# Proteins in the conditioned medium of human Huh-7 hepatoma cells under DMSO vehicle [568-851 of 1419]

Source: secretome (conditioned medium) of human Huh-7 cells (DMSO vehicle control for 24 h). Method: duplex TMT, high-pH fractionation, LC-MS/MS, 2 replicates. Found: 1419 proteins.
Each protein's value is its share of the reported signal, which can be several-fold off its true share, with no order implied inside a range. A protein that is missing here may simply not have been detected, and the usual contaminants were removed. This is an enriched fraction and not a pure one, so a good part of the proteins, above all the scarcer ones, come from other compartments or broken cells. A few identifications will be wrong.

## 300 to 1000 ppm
Actin-like protein 6A (ACTL6A) [O96019]: known location: nucleus; Alpha-adducin (ADD1) [P35611]: known location: cytoplasm and cytoskeleton; Gamma-adducin (ADD3) [Q9UEY8]: known location: cytoplasm and cytoskeleton; Aminoacyl tRNA synthase complex-interacting multifunctional protein 2 (AIMP2) [Q13155]: known location: cytoplasm and cytosol; Adenylate kinase 2, mitochondrial (AK2) [P54819]: known location: mitochondrion; Fructose-bisphosphate aldolase C (ALDOC) [P09972]; Angiopoietin-related protein 3 (ANGPTL3) [Q9Y5C1]: known location: secreted and cell projection; Acidic leucine-rich nuclear phosphoprotein 32 family member B (ANP32B) [Q92688]: known location: nucleus and cytoplasm; AP-1 complex subunit beta-1 (AP1B1) [Q10567]: known location: Golgi and cytoplasmic vesicle; Apoptosis inhibitor 5 (API5) [Q9BZZ5]: known location: nucleus and cytoplasm; BRCA2 and CDKN1A-interacting protein (BCCIP) [Q9P287]: known location: nucleus and cytoplasm; Bleomycin hydrolase (BLMH) [Q13867]: known location: cytoplasm and cytoplasmic granule; Transcription factor BTF3 (BTF3) [P20290]: known location: cytoplasm and nucleus; Mitotic checkpoint protein BUB3 (BUB3) [O43684]: known location: nucleus and chromosome; Calpain-1 catalytic subunit (CAPN1) [P07384]: known location: cytoplasm and cell membrane; F-actin-capping protein subunit alpha-1 (CAPZA1) [P52907]: known location: cytoplasm and cytoskeleton; Calcium-regulated heat-stable protein 1 (CARHSP1) [Q9Y2V2]: known location: cytoplasm and p-body; Calpastatin (CAST) [P20810]; Cyclin-dependent kinase 1 (CDK1) [P06493]: known location: nucleus and cytoplasm; Charged multivesicular body protein 4a (CHMP4A) [Q9BY43]: known location: cytoplasmic vesicle membrane and late endosome membrane.
Cysteine and histidine-rich domain-containing protein 1 (CHORDC1) [Q9UHD1]; Chloride intracellular channel protein 4 (CLIC4) [Q9Y696]: known location: cytoplasm and cytoskeleton; CCHC-type zinc finger nucleic acid binding protein (CNBP) [P62633]: known location: nucleus and cytoplasm; Calponin-2 (CNN2) [Q99439]; Coatomer subunit zeta-1 (COPZ1) [P61923]: known location: cytoplasm and Golgi; Cytochrome c oxidase subunit 6B1 (COX6B1) [P14854]: known location: mitochondrion; Crk-like protein (CRKL) [P46109]; Cysteine and glycine-rich protein 1 (CSRP1) [P21291]: known location: nucleus; Cysteine and glycine-rich protein 2 (CSRP2) [Q16527]: known location: nucleus; Cleavage stimulation factor subunit 2 (CSTF2/CSTF2T) [P33240]: known location: nucleus; Procathepsin L (CTSL/CTSL3P/CTSK/…) [P07711]: known location: lysosome and apical cell membrane; Cullin-1 (CUL1) [Q13616]; Interleukin-8 (CXCL8) [P10145]: known location: secreted; CYFIP-related Rac1 interactor B (CYRIB) [Q9NUQ9]: known location: membrane and mitochondrion; CXXC motif containing zinc binding protein (CZIB) [Q9NWV4]; Dystroglycan 1 (DAG1) [Q14118]: known location: secreted and extracellular space; Acyl-CoA-binding protein (DBI) [P07108]: known location: endoplasmic reticulum and Golgi; Drebrin (DBN1) [Q16643]: known location: cytoplasm and cell projection; D-dopachrome decarboxylase (DDT/DDTL) [P30046]: known location: cytoplasm; Density-regulated protein (DENR) [O43583]: known location: cytoplasm.
Protein diaphanous homolog 1 (DIAPH1) [O60610]: known location: cell membrane and cell projection; DnaJ homolog subfamily B member 11 (DNAJB11) [Q9UBS4]: known location: endoplasmic reticulum; DnaJ homolog subfamily C member 9 (DNAJC9) [Q8WXX5]: known location: nucleus and cytoplasm; Deoxyuridine 5'-triphosphate nucleotidohydrolase, mitochondrial (DUT) [P33316]: known location: nucleus and mitochondrion; Delta(3,5)-Delta(2,4)-dienoyl-CoA isomerase, mitochondrial (ECH1) [Q13011]: known location: mitochondrion and peroxisome; Eukaryotic translation initiation factor 2A (EIF2A) [Q9BY44]; Eukaryotic translation initiation factor 2 subunit 2 (EIF2S2) [P20042]: known location: cytoplasm and cytosol; Eukaryotic translation initiation factor 3 subunit D (EIF3D) [O15371]: known location: cytoplasm; Eukaryotic translation initiation factor 3 subunit F (EIF3F) [O00303]: known location: cytoplasm; Eukaryotic translation initiation factor 3 subunit G (EIF3G) [O75821]: known location: cytoplasm and nucleus; Eukaryotic translation initiation factor 3 subunit M (EIF3M) [Q7L2H7]: known location: cytoplasm; Eukaryotic translation initiation factor 5A-1 (EIF5A/EIF5A2) [P63241]: known location: cytoplasm and nucleus; Eukaryotic translation initiation factor 6 (EIF6) [P56537]: known location: cytoplasm and nucleus; ELAV-like protein 1 (ELAVL1) [Q15717]: known location: cytoplasm and nucleus; Echinoderm microtubule-associated protein-like 4 (EML4) [Q9HC35]: known location: cytoplasm and cytoskeleton; Protein enabled homolog (ENAH) [Q8N8S7]: known location: cytoplasm and cytoskeleton; Band 4.1-like protein 2 (EPB41L2) [O43491]: known location: cytoplasm and cytoskeleton; Endoplasmic reticulum resident protein 29 (ERP29) [P30040]: known location: endoplasmic reticulum and melanosome; Fumarylacetoacetase (FAH) [P16930]; Fermitin family homolog 2 (FERMT2) [Q96AC1]: known location: cytoplasm and cell cortex.
Pre-mRNA 3'-end-processing factor FIP1 (FIP1L1) [Q6UN15]: known location: nucleus; Peptidyl-prolyl cis-trans isomerase FKBP3 (FKBP3) [Q00688]: known location: nucleus; Ras GTPase-activating protein-binding protein 1 (G3BP1) [Q13283]: known location: cytoplasm and cytosol; Ras GTPase-activating protein-binding protein 2 (G3BP2) [Q9UN86]: known location: cytoplasm and stress granule; Glutamine--fructose-6-phosphate aminotransferase [isomerizing] 1 (GFPT1) [Q06210]; GDNF family receptor alpha-1 (GFRA1) [P56159]: known location: cell membrane and Golgi; ADP-ribosylation factor-binding protein GGA1 (GGA1) [Q9UJY5]: known location: Golgi and endosome membrane; Glyoxalase domain-containing protein 4 (GLOD4) [Q9HC38]: known location: mitochondrion; Glia maturation factor beta (GMFB/GMFG) [P60983]; GMP synthase [glutamine-hydrolyzing] (GMPS) [P49915]: known location: cytoplasm and cytosol; Guanine nucleotide-binding protein G(I)/G(S)/G(T) subunit beta-1 (GNB1/GNB2/GNB4) [P62873]; Glucosamine-6-phosphate deaminase 1 (GNPDA1) [P46926]: known location: cytoplasm; Gelsolin (GSN) [P06396]: known location: cytoplasm and cytoskeleton; Histone H3-7 (H3-7/H3C15/H3-4/…) [Q5TEC6]: known location: nucleus and chromosome; Histone acetyltransferase type B catalytic subunit (HAT1) [O14929]: known location: nucleus and mitochondrion; Histone deacetylase 2 (HDAC2) [Q92769]: known location: nucleus and cytoplasm; Heme-binding protein 2 (HEBP2) [Q9Y5Z4]: known location: cytoplasm and mitochondrion; Hepatocyte growth factor-regulated tyrosine kinase substrate (HGS) [O14964]: known location: cytoplasm and early endosome membrane; Heterogeneous nuclear ribonucleoprotein A0 (HNRNPA0) [Q13151]: known location: nucleus; Heterogeneous nuclear ribonucleoprotein A3 (HNRNPA3) [P51991]: known location: nucleus.
Heterogeneous nuclear ribonucleoprotein R (HNRNPR) [O43390]: known location: nucleus and microsome; Hypoxia up-regulated protein 1 (HYOU1) [Q9Y4L1]: known location: endoplasmic reticulum; Insulin-like growth factor-binding protein 2 (IGFBP2) [P18065]: known location: secreted; Interleukin-1 receptor accessory protein (IL1RAP) [Q9NPH3]: known location: cell membrane and secreted; Inosine-5'-monophosphate dehydrogenase 2 (IMPDH2) [P12268]: known location: cytoplasm and nucleus; IST1 homolog (IST1) [P53990]: known location: cytoplasmic vesicle and cytoplasm; KH domain-containing, RNA-binding, signal transduction-associated protein 1 (KHDRBS1) [Q07666]: known location: nucleus and cytoplasm; Importin subunit alpha-1 (KPNA2) [P52292]: known location: cytoplasm and nucleus; Importin subunit alpha-3 (KPNA4) [O00629]: known location: cytoplasm and nucleus; Leucine--tRNA ligase, cytoplasmic (LARS1) [Q9P2J5]: known location: cytoplasm; Low-density lipoprotein receptor (LDLR) [P01130]: known location: cell membrane and membrane; Lysosomal alpha-mannosidase (MAN2B1) [O00754]: known location: lysosome; MARCKS-related protein (MARCKSL1) [P49006]: known location: cytoplasm and cytoskeleton; Mannan-binding lectin serine protease 1 (MASP1) [P48740]: known location: secreted; S-adenosylmethionine synthase isoform type-2 (MAT2A) [P31153]; mRNA turnover protein 4 homolog (MRTO4) [Q9UKD2]: known location: nucleus and nucleolus; Myeloid-derived growth factor (MYDGF) [Q969H8]: known location: secreted and endoplasmic reticulum; Nicotinate phosphoribosyltransferase (NAPRT) [Q6XQN6]: known location: cytoplasm and cytosol; Non-POU domain-containing octamer-binding protein (NONO) [Q15233]: known location: nucleus and nucleolus; ADP-sugar pyrophosphatase (NUDT5) [Q9UKK9]: known location: nucleus.
Alpha-1-acid glycoprotein 2 (ORM2) [P19652]: known location: secreted; Lymphokine-activated killer T-cell-originated protein kinase (PBK) [Q96KB5]; PEST proteolytic signal-containing nuclear protein (PCNP) [Q8WW12]: known location: nucleus; Procollagen C-endopeptidase enhancer 2 (PCOLCE2) [Q9UKZ9]: known location: secreted; 28 kDa heat- and acid-stable phosphoprotein (PDAP1) [Q13442]; Perilipin-3 (PLIN3) [O60664]: known location: lipid droplet and endosome membrane; Phospholipid transfer protein (PLTP) [P55058]: known location: secreted and nucleus; Protein phosphatase 1 regulatory subunit 12A (PPP1R12A) [O14974]: known location: cytoplasm and cytoskeleton; Protein phosphatase 3 catalytic subunit alpha (PPP3CA/PPP3CB) [Q08209]: known location: cytoplasm and cell membrane; Serine/threonine-protein phosphatase 5 (PPP5C) [P53041]: known location: nucleus and cytoplasm; Palmitoyl-protein thioesterase 1 (PPT1) [P50897]: known location: lysosome and secreted; Peroxiredoxin-4 (PRDX4) [Q13162]: known location: cytoplasm and endoplasmic reticulum; Prolyl endopeptidase (PREP) [P48147]: known location: cytoplasm; cAMP-dependent protein kinase type II-alpha regulatory subunit (PRKAR2A) [P13861]: known location: cytoplasm and cell membrane; DNA-dependent protein kinase catalytic subunit (PRKDC) [P78527]: known location: nucleus and nucleolus; Protein arginine N-methyltransferase 5 (PRMT5) [O14744]: known location: cytoplasm and nucleus; Proteasome subunit beta type-1 (PSMB1) [P20618]: known location: cytoplasm and nucleus; Proteasome subunit beta type-7 (PSMB7) [Q99436]: known location: cytoplasm and nucleus; 26S proteasome regulatory subunit 6A (PSMC3) [P17980]: known location: cytoplasm and nucleus; 26S proteasome non-ATPase regulatory subunit 14 (PSMD14) [O00487].
26S proteasome non-ATPase regulatory subunit 6 (PSMD6) [Q15008]; Proteasome activator complex subunit 3 (PSME3) [P61289]: known location: nucleus and cytoplasm; Prostaglandin E synthase 3 (PTGES3) [Q15185]: known location: cytoplasm; Prostaglandin reductase 1 (PTGR1) [Q14914]: known location: cytoplasm; Serine/threonine-protein phosphatase 2A activator (PTPA) [Q15257]: known location: cytoplasm and nucleus; Receptor-type tyrosine-protein phosphatase F (PTPRF) [P10586]: known location: membrane; E3 SUMO-protein ligase RanBP2 (RANBP2) [P49792]: known location: nucleus and nuclear pore complex; RNA-binding protein 12 (RBM12) [Q9NTZ6]: known location: nucleus; Regulator of chromosome condensation (RCC1) [P18754]: known location: nucleus and chromosome; Protein RCC2 (RCC2) [Q9P258]: known location: nucleus and nucleolus; Aminopeptidase B (RNPEP) [Q9H4A4]: known location: secreted; Large ribosomal subunit protein uL11 (RPL12) [P30050]: known location: cytoplasm; RNA-splicing ligase RtcB homolog (RTCB) [Q9Y3I0]: known location: nucleus and cytoplasm; SAP domain-containing ribonucleoprotein (SARNP) [P82979]: known location: nucleus; Ribosome maturation protein SBDS (SBDS) [Q9Y3A5]: known location: cytoplasm and nucleus; Protein transport protein Sec23A (SEC23A) [Q15436]: known location: cytoplasmic vesicle and copii-coated vesicle membrane; Protein transport protein Sec24C (SEC24C) [P53992]: known location: cytoplasmic vesicle and copii-coated vesicle membrane; Splicing factor 1 (SF1) [Q15637]: known location: nucleus; Splicing factor 3B subunit 1 (SF3B1) [O75533]: known location: nucleus; Serine hydroxymethyltransferase, mitochondrial (SHMT2) [P34897]: known location: mitochondrion and cytoplasm.
Structural maintenance of chromosomes protein 1A (SMC1A) [Q14683]: known location: nucleus and chromosome; U5 small nuclear ribonucleoprotein 200 kDa helicase (SNRNP200) [O75643]: known location: nucleus; Small nuclear ribonucleoprotein-associated protein N (SNRPN/SNRPB) [P63162]: known location: nucleus; Serine protease inhibitor Kazal-type 1 (SPINK1) [P00995]: known location: secreted; Signal recognition particle 14 kDa protein (SRP14) [P37108]: known location: cytoplasm; Serrate RNA effector molecule homolog (SRRT) [Q9BXP5]: known location: nucleus and nucleoplasm; Serine/arginine-rich splicing factor 6 (SRSF6) [Q13247]: known location: nucleus; Beta-galactoside alpha-2,6-sialyltransferase 1 (ST6GAL1) [P15907]: known location: Golgi and secreted; Activated RNA polymerase II transcriptional coactivator p15 (SUB1) [P53999]: known location: nucleus; Protein SGT1 homolog (SUGT1) [Q9Y2Z0]: known location: cytoplasm and nucleus; Nucleolysin TIAR (TIAL1) [Q01085]: known location: nucleus and cytoplasm; Lamina-associated polypeptide 2, isoforms beta/gamma (TMPO) [P42167]: known location: nucleus and cytoplasm; Transportin-3 (TNPO3) [Q9Y5L0]: known location: nucleus and cytoplasm; Quinone oxidoreductase PIG3 (TP53I3) [Q53FA7]; Tumor protein D52 (TPD52) [P55327]; Nucleoprotein TPR (TPR) [P12270]: known location: nucleus and nuclear pore complex; Transformer-2 protein homolog beta (TRA2B) [P62995]: known location: nucleus; Telomerase RNA component interacting RNase (TRIR) [Q9BQ61]; Tubulin alpha-1C chain (TUBA1C) [Q9BQE3]: known location: cytoplasm and cytoskeleton; Alpha-taxilin (TXLNA) [P40222].
Thioredoxin domain-containing protein 12 (TXNDC12) [O95881]: known location: endoplasmic reticulum; Thioredoxin-like protein 1 (TXNL1) [O43396]: known location: cytoplasm and nucleus; NEDD8-activating enzyme E1 catalytic subunit (UBA3) [Q8TBC4]; Ubiquitin-conjugating enzyme E2 K (UBE2K) [P61086]: known location: cytoplasm; Ubiquitin recognition factor in ER-associated degradation protein 1 (UFD1) [Q92890]: known location: nucleus and cytoplasm; Regulator of nonsense transcripts 1 (UPF1) [Q92900]: known location: cytoplasm and p-body; General vesicular transport factor p115 (USO1) [O60763]: known location: cytoplasm and cytosol; Vesicle-associated membrane protein-associated protein A (VAPA) [Q9P0L0]: known location: endoplasmic reticulum and cell membrane; Prefoldin subunit 3 (VBP1) [P61758]: known location: cytoplasm and nucleus; Protein virilizer homolog (VIRMA) [Q69YN4]: known location: nucleus and nucleoplasm; YTH domain-containing family protein 3 (YTHDF3/YTHDF1) [Q7Z739]: known location: cytoplasm and cytosol; 14-3-3 protein eta (YWHAH) [Q04917]; Zyxin (ZYX) [Q15942]: known location: cytoplasm and cytoskeleton.

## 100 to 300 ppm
Protein AAR2 homolog (AAR2) [Q9Y312]; ATP-binding cassette sub-family E member 1 (ABCE1) [P61221]: known location: cytoplasm and mitochondrion; Golgi resident protein GCP60 (ACBD3) [Q9H3P7]: known location: Golgi and mitochondrion; Actin-related protein 2 (ACTR2) [P61160]: known location: cytoplasm and cytoskeleton; ADP-ribosylhydrolase ARH3 (ADPRS) [Q9NX46]: known location: nucleus and cytoplasm; Aminoacyl tRNA synthase complex-interacting multifunctional protein 1 (AIMP1) [Q12904]: known location: nucleus and cytoplasm; THO complex subunit 4 (ALYREF) [Q86V81]: known location: nucleus and cytoplasm; Annexin A2 (ANXA2/ANXA2P2) [P07355]: known location: secreted and extracellular space; Rho GTPase-activating protein 5 (ARHGAP5) [Q13017]: known location: cytoplasm and cell membrane; Rho GDP-dissociation inhibitor 1 (ARHGDIA) [P52565]: known location: cytoplasm; Damage-control phosphatase ARMT1 (ARMT1) [Q9H993]; Actin-related protein 2/3 complex subunit 3 (ARPC3) [O15145]: known location: cytoplasm and cytoskeleton; Actin-related protein 2/3 complex subunit 5 (ARPC5) [O15511]: known location: cytoplasm and cytoskeleton; Branched-chain-amino-acid aminotransferase, cytosolic (BCAT1) [P54687]: known location: cytoplasm.
BH3-interacting domain death agonist (BID) [P55957]: known location: cytoplasm and mitochondrion; Carbonic anhydrase 2 (CA2) [P00918]: known location: cytoplasm and cell membrane; Calnexin (CANX) [P27824]: known location: endoplasmic reticulum and mitochondrion; Adenylyl cyclase-associated protein 2 (CAP2) [P40123]: known location: cell membrane; Copper chaperone for superoxide dismutase (CCS) [O14618]: known location: cytoplasm; Craniofacial development protein 1 (CFDP1) [Q9UEE9]: known location: chromosome and centromere; Cytoskeleton-associated protein 5 (CKAP5) [Q14008]: known location: cytoplasm and cytoskeleton; Cartilage oligomeric matrix protein (COMP) [P49747]: known location: secreted and extracellular space; COP9 signalosome complex subunit 3 (COPS3) [Q9UNS2]: known location: cytoplasm and nucleus; COP9 signalosome complex subunit 4 (COPS4) [Q9BT78]: known location: cytoplasm and nucleus; COP9 signalosome complex subunit 5 (COPS5) [Q92905]: known location: cytoplasm and cytosol; Cullin-3 (CUL3) [Q13618]: known location: nucleus and Golgi; Cullin-4B (CUL4B/CUL4A) [Q13620]: known location: cytoplasm and nucleus; Fractalkine (CX3CL1) [P78423]: known location: cell membrane and secreted.
m7GpppX diphosphatase (DCPS) [Q96C86]: known location: cytoplasm and nucleus; Dynactin subunit 1 (DCTN1) [Q14203]: known location: cytoplasm and cytoskeleton; Dihydrolipoyl dehydrogenase, mitochondrial (DLD) [P09622]: known location: mitochondrion and nucleus; DnaJ homolog subfamily A member 1 (DNAJA1) [P31689]: known location: membrane and cytoplasm; EF-hand domain-containing protein D2 (EFHD2) [Q96C19]: known location: membrane raft; Eukaryotic translation initiation factor 3 subunit K (EIF3K) [Q9UBQ5]: known location: nucleus and cytoplasm; Eukaryotic translation initiation factor 4 gamma 2 (EIF4G2) [P78344]; Exosome complex component RRP43 (EXOSC8) [Q96B26]: known location: cytoplasm and nucleus; Fumarate hydratase, mitochondrial (FH) [P07954]: known location: mitochondrion and cytoplasm; Four and a half LIM domains protein 2 (FHL2) [Q14192]: known location: cytoplasm and nucleus; Peptidyl-prolyl cis-trans isomerase FKBP1A (FKBP1A) [P62942]: known location: cytoplasm and cytosol; Ferritin light chain (FTL) [P02792]: known location: cytoplasmic vesicle and autophagosome; Glutamate--cysteine ligase regulatory subunit (GCLM) [P48507]; ATPase GET3 (GET3) [O43681]: known location: cytoplasm and endoplasmic reticulum.
GMP reductase 2 (GMPR2) [Q9P2T1]; Glypican-3 (GPC3) [P51654]: known location: cell membrane; COP9 signalosome complex subunit 1 (GPS1) [Q13098]: known location: cytoplasm and nucleus; Glutathione S-transferase Mu 3 (GSTM3) [P21266]: known location: cytoplasm; Histone H2AX (H2AX/H2AC1) [P16104]: known location: nucleus and chromosome; Hexokinase-2 (HK2) [P52789]: known location: mitochondrion and cytoplasm; High mobility group protein HMG-I/HMG-Y (HMGA1) [P17096]: known location: nucleus and chromosome; High mobility group protein HMGI-C (HMGA2) [P52926]: known location: nucleus; High mobility group protein B3 (HMGB3) [O15347]: known location: nucleus and chromosome; Heterogeneous nuclear ribonucleoprotein H (HNRNPH1/HNRNPH2) [P31943]: known location: nucleus and nucleoplasm; Putative heat shock protein HSP 90-beta 4 (HSP90AB4P) [Q58FF6]: known location: cytoplasm; Insulin-degrading enzyme (IDE) [P14735]: known location: cytoplasm and cytosol; Laminin subunit beta-1 (LAMB1) [P07942]: known location: secreted and extracellular space; Lysosome-associated membrane glycoprotein 1 (LAMP1) [P11279]: known location: lysosome and endosome membrane.
Protein lin-28 homolog B (LIN28B) [Q6ZN17]: known location: nucleus and nucleolus; Leucine-rich repeat-containing protein 40 (LRRC40) [Q9H9A6]; U6 snRNA-associated Sm-like protein LSm8 (LSM8) [O95777]: known location: nucleus; Luc7-like protein 3 (LUC7L3) [O95232]: known location: nucleus; Protein LZIC (LZIC) [Q8WZA0]; Mitogen-activated protein kinase 1 (MAPK1) [P28482]: known location: cytoplasm and cytoskeleton; DNA replication licensing factor MCM7 (MCM7) [P33993]: known location: nucleus and chromosome; Methionine aminopeptidase 2 (METAP2) [P50579]: known location: cytoplasm; Macrophage migration inhibitory factor (MIF) [P14174]: known location: secreted and cytoplasm; Myosin regulatory light chain 12A (MYL12A/MYL12B) [P19105]; Nectin-2 (NECTIN2) [Q92692]: known location: cell membrane; Neuronal cell adhesion molecule (NRCAM) [Q92823]: known location: cell membrane and cell projection; 5'-nucleotidase domain-containing protein 1 (NT5DC1) [Q5TFE4]; NudC domain-containing protein 1 (NUDCD1) [Q96RS6]: known location: cytoplasm and nucleus.
Polyadenylate-binding protein-interacting protein 1 (PAIP1) [Q9H074]: known location: cytoplasm; PRKC apoptosis WT1 regulator protein (PAWR) [Q96IZ0]: known location: cytoplasm and nucleus; 14 kDa phosphohistidine phosphatase (PHPT1) [Q9NRX4]: known location: cytoplasm; Pirin (PIR) [O00625]: known location: nucleus and cytoplasm; Phosphatidylinositol transfer protein alpha isoform (PITPNA) [Q00169]: known location: cytoplasm and nucleus; Procollagen-lysine,2-oxoglutarate 5-dioxygenase 2 (PLOD2) [O00469]: known location: rough endoplasmic reticulum membrane; Peptidyl-prolyl cis-trans isomerase F, mitochondrial (PPIF) [P30405]: known location: mitochondrion; Protein phosphatase 1F (PPM1F) [P49593]; 26S proteasome non-ATPase regulatory subunit 5 (PSMD5) [Q16401]; Ras-related protein Rab-6A (RAB6A/RAB6B) [P20340]: known location: Golgi and cytoplasmic vesicle; Ras-related protein Rab-7a (RAB7A) [P51149]: known location: cytoplasmic vesicle and phagosome membrane; Small ribosomal subunit protein uS15 (RPS13) [P62277]: known location: cytoplasm and nucleus; Small ribosomal subunit protein uS11 (RPS14) [P62263]: known location: cytoplasm and nucleus; Small ribosomal subunit protein uS10 (RPS20) [P60866]: known location: cytoplasm.
Small ribosomal subunit protein uS7 (RPS5) [P46782]: known location: cytoplasm and nucleus; Secernin-1 (SCRN1) [Q12765]: known location: cytoplasm; Serpin B9 (SERPINB9) [P50453]: known location: cytoplasm; Splicing factor 3A subunit 3 (SF3A3) [Q12874]: known location: nucleus; 14-3-3 protein sigma (SFN) [P31947]: known location: cytoplasm and nucleus; Structural maintenance of chromosomes protein 3 (SMC3) [Q9UQE7]: known location: nucleus and chromosome; U2 small nuclear ribonucleoprotein B'' (SNRPB2) [P08579]: known location: nucleus; Sorting nexin-2 (SNX2) [O60749]: known location: early endosome membrane and cell projection; Sorbitol dehydrogenase (SORD) [Q00796]: known location: mitochondrion and cell projection; Serine/arginine-rich splicing factor 4 (SRSF4) [Q08170]: known location: nucleus; Transcription elongation factor SPT5 (SUPT5H) [O00267]: known location: nucleus; Transcription elongation factor SPT6 (SUPT6H) [Q7KZ85]: known location: nucleus; Transforming growth factor beta-2 proprotein (TGFB2) [P61812]: known location: secreted and extracellular space; Trafficking protein particle complex subunit 3 (TRAPPC3) [O43617]: known location: Golgi and endoplasmic reticulum.
tRNA (adenine(58)-N(1))-methyltransferase non-catalytic subunit TRM6 (TRMT6) [Q9UJA5]: known location: nucleus; Tubulin--tyrosine ligase-like protein 12 (TTLL12) [Q14166]: known location: cytoplasm and midbody; Twinfilin-2 (TWF2) [Q6IBS0]: known location: cytoplasm and cytoskeleton; Ubiquitin-associated protein 2-like (UBAP2L) [Q14157]: known location: nucleus and chromosome; SUMO-conjugating enzyme UBC9 (UBE2I) [P63279]: known location: nucleus and cytoplasm; Ubiquitin-conjugating enzyme E2 Z (UBE2Z) [Q9H832]: known location: cytoplasm and nucleus; Ubiquitin carboxyl-terminal hydrolase isozyme L3 (UCHL3) [P15374]: known location: cytoplasm; Visinin-like protein 1 (VSNL1) [P62760]; Vacuolar protein sorting-associated protein VTA1 homolog (VTA1) [Q9NP79]: known location: cytoplasm and endosome membrane; Ribosome biogenesis protein WDR12 (WDR12) [Q9GZL7]: known location: nucleus and nucleolus; WD repeat-containing protein 5 (WDR5) [P61964]: known location: nucleus; Methylosome protein WDR77 (WDR77) [Q9BQA1]: known location: nucleus and cytoplasm; 5'-3' exoribonuclease 2 (XRN2) [Q9H0D6]: known location: nucleus and nucleolus.